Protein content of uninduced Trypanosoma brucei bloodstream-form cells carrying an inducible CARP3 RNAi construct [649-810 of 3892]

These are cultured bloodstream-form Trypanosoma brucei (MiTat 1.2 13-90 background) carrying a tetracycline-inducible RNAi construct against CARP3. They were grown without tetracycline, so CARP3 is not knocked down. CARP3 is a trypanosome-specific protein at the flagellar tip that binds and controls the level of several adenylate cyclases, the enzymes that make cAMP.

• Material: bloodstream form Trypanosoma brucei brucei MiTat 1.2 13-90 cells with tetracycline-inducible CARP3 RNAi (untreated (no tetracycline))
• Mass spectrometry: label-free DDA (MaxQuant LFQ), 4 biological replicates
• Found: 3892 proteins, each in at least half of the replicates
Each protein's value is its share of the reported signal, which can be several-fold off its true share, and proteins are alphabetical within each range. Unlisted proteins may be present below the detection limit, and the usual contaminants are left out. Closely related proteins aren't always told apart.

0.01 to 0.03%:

| Symbol | Accession | Description |
| --- | --- | --- |
| ELO1 | Q57UP8 | Fatty acid elongase 1 |
| HslU1 | Q57VB1 | ATP-dependent protease ATPase subunit HslU1 |
| Tb11.v5.0394 | Tb11.v5.0394.1-p1 | hypothetical protein, conserved |
| Tb927.1.3260 | Tb927.1.3260 | Uncharacterized protein |
| Tb927.1.3310 | Tb927.1.3310 | Uncharacterized protein |
| Tb927.10.10880 | Tb927.10.10880:mRNA-p1 | ATP-binding cassette sub-family F member 1, putative |
| Tb927.10.11080 | Tb927.10.11080:mRNA-p1 | paraflagellar rod protein |
| Tb927.10.11700 | Tb927.10.11700:mRNA-p1 | guanylate kinase, putative |
| Tb927.10.13360 | Tb927.10.13360:mRNA-p1 | Elongation factor Tu, mitochondrial |
| Tb927.10.13800 | Tb927.10.13800:mRNA-p1 | hypothetical protein, conserved |
| Tb927.10.1400 | Tb927.10.1400:mRNA-p1 | hypoxanthine-guanine phosphoribosyltransferase |
| Tb927.10.14010 | Tb927.10.14010:mRNA-p1 | tubulin cofactor C domain-containing protein RP2 |
| Tb927.10.14220 | Tb927.10.14220:mRNA-p1 | hypothetical protein, conserved |
| Tb927.10.1430 | Tb927.10.1430:mRNA-p1 | hypothetical protein, conserved |
| Tb927.10.14320 | Tb927.10.14320:mRNA-p1 | Flagellum attachment zone protein 9 |
| Tb927.10.1450 | Tb927.10.1450:mRNA-p1 | plectin, putative |
| Tb927.10.14530 | Tb927.10.14530:mRNA-p1 | 19S proteasome non-atpase subunit 8 |
| Tb927.10.14740 | Tb927.10.14740:mRNA-p1 | hypothetical protein, conserved |
| Tb927.10.1490 | Tb927.10.1490:mRNA-p1 | Temperature dependent protein affecting M2 dsRNA replication, putative |
| Tb927.10.14990 | Tb927.10.14990:mRNA-p1 | intraflagellar transport protein 80 |
| Tb927.10.15720 | Tb927.10.15720:mRNA-p1 | proteasome regulatory non-ATP-ase subunit 9 |
| Tb927.10.3520 | Tb927.10.3520:mRNA-p1 | protease regulatory ATPase subunit 4 |
| Tb927.10.3560 | Tb927.10.3560:mRNA-p1 | arginine N-methyltransferase, putative |
| Tb927.10.4980 | Tb927.10.4980:mRNA-p1 | ubiquitin-like protein DSK2, putative |
| Tb927.10.5380 | Tb927.10.5380:mRNA-p1 | intraflagellar transport protein 122 |
| Tb927.10.6670 | Tb927.10.6670:mRNA-p1 | dynein light chain, putative |
| Tb927.10.6800 | Tb927.10.6800:mRNA-p1 | developmentally regulated GTP-binding protein, putative |
| Tb927.10.6970 | Tb927.10.6970:mRNA-p1 | serine peptidase, Clan SC, Family S9B |
| Tb927.10.7570 | Tb927.10.7570:mRNA-p1 | dihydrolipoamide acetyltransferase E2 subunit, putative |
| Tb927.10.7690 | Tb927.10.7690:mRNA-p1 | Component of motile flagella 4 |
| Tb927.10.8170 | Tb927.10.8170:mRNA-p1 | Nucleoporin NUP144 |
| Tb927.10.830 | Tb927.10.830:mRNA-p1 | adenylate kinase, putative |
| Tb927.10.8780 | Tb927.10.8780:mRNA-p1 | AAA domain containing protein, putative |
| Tb927.10.8930 | Tb927.10.8930:mRNA-p1 | paraflagellar rod component, putative |
| Tb927.10.9250 | Tb927.10.9250:mRNA-p1 | adenylyl cyclase-associated protein, putative |
| Tb927.10.9890 | Tb927.10.9890:mRNA-p1 | hypothetical protein, conserved |
| Tb927.11.1020 | Tb927.11.1020:mRNA-p1 | ribokinase, putative |
| Tb927.11.10240 | Tb927.11.10240:mRNA-p1 | ATP-dependent protease subunit HslV |
| Tb927.11.10760 | Tb927.11.10760:mRNA-p1 | kinesin-D |
| Tb927.11.11080 | Tb927.11.11080:mRNA-p1 | Nucleoporin NUP149 |
| Tb927.11.11550 | Tb927.11.11550:mRNA-p1 | DNA topoisomerase II alpha, putative |
| Tb927.11.12210 | Tb927.11.12210:mRNA-p1 | Domain of unknown function (DUF4586), putative |
| Tb927.11.12680 | Tb927.11.12680:mRNA-p1 | prefoldin subunit 2, putative |
| Tb927.11.1330 | Tb927.11.1330:mRNA-p1 | Stress responsive A/B Barrel Domain, putative |
| Tb927.11.13780 | Tb927.11.13780:mRNA-p1 | profilin |
| Tb927.11.13920 | Tb927.11.13920:mRNA-p1 | kinesin-II 85 Kd subunit, putative |
| Tb927.11.14330 | Tb927.11.14330:mRNA-p1 | HECT-domain (ubiquitin-transferase), putative |
| Tb927.11.15130 | Tb927.11.15130:mRNA-p1 | DnaJ homolog, putative |
| Tb927.11.15480 | Tb927.11.15480:mRNA-p1 | heat shock protein Hsp20, putative |
| Tb927.11.1560 | Tb927.11.1560:mRNA-p1 | 1,2-Dihydroxy-3-keto-5-methylthiopentene dioxygenase, putative |
| Tb927.11.16090 | Tb927.11.16090:mRNA-p1 | Outer dynein arm docking complex protein 2, putative |
| Tb927.11.16160 | Tb927.11.16160:mRNA-p1 | ATP binding protein-like protein |
| Tb927.11.19470 | Tb927.11.19470:pseudogenic_transcript-p1 | expression site-associated gene 3 (ESAG3), frameshifted and degenerate |
| Tb927.11.2250 | Tb927.11.2250:mRNA-p1 | conserved protein, unknown function |
| Tb927.11.2540 | Tb927.11.2540:mRNA-p1 | hypothetical protein, conserved |
| Tb927.11.2690 | Tb927.11.2690:mRNA-p1 | Succinyl-CoA:3-ketoacid coenzyme A transferase, mitochondrial |
| Tb927.11.3490 | Tb927.11.3490:mRNA-p1 | hypothetical protein, conserved |
| Tb927.11.3660 | Tb927.11.3660:mRNA-p1 | dynein light chain Tctex-type, putative |
| Tb927.11.4200 | Tb927.11.4200:mRNA-p1 | mannose-specific lectin, putative |
| Tb927.11.4900 | Tb927.11.4900:mRNA-p1 | WD40/YVTN repeat-like-containing protein |
| Tb927.11.4920 | Tb927.11.4920:mRNA-p1 | hypothetical protein, conserved |
| Tb927.11.5140 | Tb927.11.5140:mRNA-p1 | ubiquitin carboxyl-terminal hydrolase, putative |
| Tb927.11.6050 | Tb927.11.6050:mRNA-p1 | Flagellar-associated PapD-like, putative |
| Tb927.11.6130 | Tb927.11.6130:mRNA-p1 | SKP1-like protein |
| Tb927.11.6230 | Tb927.11.6230:mRNA-p1 | protein transport protein SEC61 subunit alpha, putative |
| Tb927.11.6610 | Tb927.11.6610:mRNA-p1 | hypothetical protein, conserved |
| Tb927.11.7470 | Tb927.11.7470:mRNA-p1 | hypothetical protein, conserved |
| Tb927.11.8090 | Tb927.11.8090:mRNA-p1 | protein phosphatase 1, putative |
| Tb927.11.8210 | Tb927.11.8210:mRNA-p1 | RAD50 DNA repair-like protein |
| Tb927.11.8950 | Tb927.11.8950:mRNA-p1 | leucine rich repeat |
| Tb927.11.9220 | Tb927.11.9220:mRNA-p1 | proteasome regulatory non-ATP-ase subunit 2 |
| Tb927.11.9610 | Tb927.11.9610:mRNA-p1 | eukaryotic translation initiation factor 3 subunit i |
| Tb927.11.980 | Tb927.11.980:mRNA-p1 | Nucleoporin NUP158 |
| Tb927.11.9890 | Tb927.11.9890:mRNA-p1 | signal recognition particle receptor alpha subunit, putative |
| Tb927.2.2440 | Tb927.2.2440:mRNA-p1 | proteasome regulatory non-ATPase subunit 6 |
| Tb927.2.2520 | Tb927.2.2520:mRNA-p1 | Mitochondrial outer membrane protein porin 2 |
| Tb927.3.1030 | Tb927.3.1030:mRNA-p1 | RNA-binding protein |
| Tb927.3.1060 | Tb927.3.1060:mRNA-p1 | cAMP Response Protein 4 |
| Tb927.3.1680 | Tb927.3.1680:mRNA-p1 | Eukaryotic translation initiation factor 3 subunit F |
| Tb927.3.1900 | Tb927.3.1900:mRNA-p1 | conserved protein, unknown function |
| Tb927.3.2100 | Tb927.3.2100:mRNA-p1 | hypothetical protein, conserved |
| Tb927.3.2420 | Tb927.3.2420:mRNA-p1 | Microsomal signal peptidase 12 kDa subunit (SPC12), putative |
| Tb927.3.2900 | Tb927.3.2900:mRNA-p1 | eukaryotic translation initiation factor 2 subunit alpha |
| Tb927.3.3180 | Tb927.3.3180:mRNA-p1 | Nucleoporin NUP98 |
| Tb927.3.4840 | Tb927.3.4840:mRNA-p1 | ubiquitin carboxyl-terminal hydrolase, putative |
| Tb927.3.5310 | Tb927.3.5310:mRNA-p1 | paraflagellar rod protein |
| Tb927.3.5370 | Tb927.3.5370:mRNA-p1 | hypothetical protein, conserved |
| Tb927.4.1330 | Tb927.4.1330:mRNA-p1 | DNA topoisomerase IB, large subunit |
| Tb927.4.1540 | Tb927.4.1540:mRNA-p1 | NAD dependent epimerase/dehydratase family, putative |
| Tb927.4.1920 | Tb927.4.1920:mRNA-p1 | GPI transamidase subunit 16, putative |
| Tb927.4.2060 | Tb927.4.2060:mRNA-p1 | Flagellum attachment zone protein 8 |
| Tb927.4.3320 | Tb927.4.3320:mRNA-p1 | uracil phosphoribosyltransferase, putative |
| Tb927.4.3790 | Tb927.4.3790:mRNA-p1 | ubiquitin carboxyl-terminal hydrolase, putative |
| Tb927.4.3810 | Tb927.4.3810:mRNA-p1 | DNA-directed RNA polymerase II subunit 2, putative |
| Tb927.4.410 | Tb927.4.410:mRNA-p1 |  |
| Tb927.4.4430 | Tb927.4.4430:mRNA-p1 | adenylyl cyclase |
| Tb927.4.470 | Tb927.4.470:mRNA-p1 | snoRNP protein GAR1, putative |
| Tb927.4.4700 | Tb927.4.4700:mRNA-p1 | hypothetical protein, conserved |
| Tb927.4.5310 | Tb927.4.5310:mRNA-p1 | Repressor of differentiation kinase 2 |
| Tb927.4.590 | Tb927.4.590:mRNA-p1 | PQQ-like domain/Protein of unknown function (DUF1620), putative |
| Tb927.5.1100 | Tb927.5.1100:mRNA-p1 | peroxisome targeting signal 1 receptor |
| Tb927.5.1260 | Tb927.5.1260:mRNA-p1 | Sulfate transporter N-terminal domain with GLY motif/Sulfate transporter family, putative |
| Tb927.5.1300 | Tb927.5.1300:mRNA-p1 | V-type proton ATPase subunit a, putative |
| Tb927.5.1700 | Tb927.5.1700:mRNA-p1 | replication Factor A 28 kDa subunit, putative |
| Tb927.5.2410 | Tb927.5.2410:mRNA-p1 | kinesin, putative |
| Tb927.5.3170 | Tb927.5.3170:mRNA-p1 | ribose-phosphate pyrophosphokinase, putative |
| Tb927.5.3450 | Tb927.5.3450:mRNA-p1 | eukaryotic translation initiation factor eIF2A, putative |
| Tb927.5.3820 | Tb927.5.3820:mRNA-p1 | aspartate carbamoyltransferase, putative |
| Tb927.5.3830 | Q57U83 | Dihydroorotate dehydrogenase (fumarate) |
| Tb927.5.390 | Tb927.5.390:mRNA-p1 | 75 kDa invariant surface glycoprotein, putative |
| Tb927.5.4390 | Tb927.5.4390:mRNA-p1 | hypothetical protein, conserved |
| Tb927.5.930 | Tb927.5.930:mRNA-p1 | NADH-dependent fumarate reductase |
| Tb927.6.2060 | Tb927.6.2060:mRNA-p1 | histidyl-tRNA synthetase |
| Tb927.6.2210 | Tb927.6.2210:mRNA-p1 | hypothetical protein, conserved |
| Tb927.6.2550 | Tb927.6.2550:mRNA-p1 | RNA-binding protein, putative |
| Tb927.6.3050 | Tb927.6.3050:mRNA-p1 | Aldehyde dehydrogenase 3, putative |
| Tb927.6.3150 | Tb927.6.3150:mRNA-p1 | Hydin |
| Tb927.6.4390 | Tb927.6.4390:mRNA-p1 | kinesin, putative |
| Tb927.6.4650 | Tb927.6.4650:mRNA-p1 | UV excision repair RAD23 protein, putative |
| Tb927.6.560 | Tb927.6.560:mRNA-p1 | cysteine peptidase C (CPC) |
| Tb927.6.640 | Tb927.6.640:mRNA-p1 | ApaH-like phosphatase ALPH1 |
| Tb927.6.850 | Tb927.6.850:mRNA-p1 | ccr4-not transcription complex subunit 2 |
| Tb927.7.190 | Tb927.7.190:mRNA-p1 | thimet oligopeptidase, putative |
| Tb927.7.1920 | Tb927.7.1920:mRNA-p1 | paraflagellar rod component, putative |
| Tb927.7.2100 | Tb927.7.2100:mRNA-p1 | GMP synthase |
| Tb927.7.2550 | Tb927.7.2550:mRNA-p1 | proteasome regulatory ATPase subunit 5 |
| Tb927.7.3180 | Tb927.7.3180:mRNA-p1 | adaptor complex AP-1 medium subunit, putative |
| Tb927.7.3410 | Tb927.7.3410:mRNA-p1 | centrin-4 |
| Tb927.7.3920 | Tb927.7.3920:mRNA-p1 | hypothetical protein, conserved |
| Tb927.7.4470 | Tb927.7.4470:mRNA-p1 | hypothetical protein, conserved |
| Tb927.7.4790 | Tb927.7.4790:mRNA-p1 | proteasome beta 6 subunit |
| Tb927.7.5210 | Tb927.7.5210:mRNA-p1 | Putative Phosphatase/Protein of unknown function DUF89, putative |
| Tb927.7.5790 | Tb927.7.5790:mRNA-p1 | protein disulfide isomerase, putative |
| Tb927.7.6360 | Tb927.7.6360:mRNA-p1 | histone H2A variant Z |
| Tb927.7.7070 | Tb927.7.7070:mRNA-p1 | MYND finger, putative |
| Tb927.7.940 | Tb927.7.940:mRNA-p1 | protein kinase C substrate protein, heavy chain, putative |
| Tb927.8.1200 | Tb927.8.1200:mRNA-p1 | vacuolar-type Ca2+-ATPase 2 |
| Tb927.8.1590 | Tb927.8.1590:mRNA-p1 | ubiquitin-protein ligase, putative |
| Tb927.8.1860 | Tb927.8.1860:mRNA-p1 | pitrilysin-like metalloprotease |
| Tb927.8.1960 | Tb927.8.1960:mRNA-p1 | CCR4-NOT transcription complex subunit 11 |
| Tb927.8.3060 | Tb927.8.3060:mRNA-p1 | metallo-peptidase, Clan MF, Family M17 |
| Tb927.8.4890 | Tb927.8.4890:mRNA-p1 | pol-associated gene 1 |
| Tb927.8.5250 | Tb927.8.5250:mRNA-p1 | delta-coat protein, putative |
| Tb927.8.5330 | Tb927.8.5330:mRNA-p1 | tyrosyl/methionyl-tRNA synthetase, putative |
| Tb927.8.5760 | Tb927.8.5760:mRNA-p1 | Ankyrin repeats (many copies)/Alpha/beta hydrolase family, putative |
| Tb927.8.5880 | Tb927.8.5880:mRNA-p1 | eukaryotic translation initiation factor 1A, putative |
| Tb927.8.690 | Tb927.8.690:mRNA-p1 | peptidyl-prolyl cis-trans isomerase/rotamase, putative |
| Tb927.8.7020 | Tb927.8.7020:mRNA-p1 | peptidase, putative |
| Tb927.8.7270 | Tb927.8.7270:mRNA-p1 | Endoplasmic Reticulum-Golgi Intermediate Compartment (ERGIC)/Endoplasmic reticulum vesicle transporter, putative |
| Tb927.8.810 | Tb927.8.810:mRNA-p1 | radial spoke protein RSP9, putative |
| Tb927.9.14430 | Tb927.9.14430:mRNA-p1 | Casein kinase II |
| Tb927.9.14480 | Tb927.9.14480:mRNA-p1 | dynein-associated protein, putative |
| Tb927.9.2010 | Tb927.9.2010:mRNA-p1 | kynureninase, putative |
| Tb927.9.4190 | Tb927.9.4190:mRNA-p1 | fatty acyl CoA syntetase 1 |
| Tb927.9.5100 | Tb927.9.5100:mRNA-p1 | cAMP-specific phosphodiesterase |
| Tb927.9.6920 | Tb927.9.6920:mRNA-p1 | hypothetical protein, conserved |
| Tb927.9.7550 | Tb927.9.7550:mRNA-p1 | adenylosuccinate lyase, putative |
| Tb927.9.8000 | Tb927.9.8000:mRNA-p1 | ubiquitin-protein ligase, putative |
| Tb927.9.8410 | Tb927.9.8410:mRNA-p1 | chaperone protein DnaJ, putative |
| Tb927.9.8990 | Tb927.9.8990:mRNA-p1 | Ankyrin repeats (3 copies), putative |
| Tb927.9.9940 | Tb927.9.9940:mRNA-p1 | parkin coregulated gene protein |
| XAC1 | Q57Y88 | PBP1-interacting protein XAC1 |